Daphnia magna APZ42_032855 (L-lactate dehydrogenase) [A0A164LZ80]

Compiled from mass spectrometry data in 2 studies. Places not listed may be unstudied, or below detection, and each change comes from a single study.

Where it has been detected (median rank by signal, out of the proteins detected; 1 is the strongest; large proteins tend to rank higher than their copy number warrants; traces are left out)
* whole body	#72 of 4400 (1 study)
* whole organism	#160 of 2300 (1 study)
* gut	#280 of 5000 (1 study)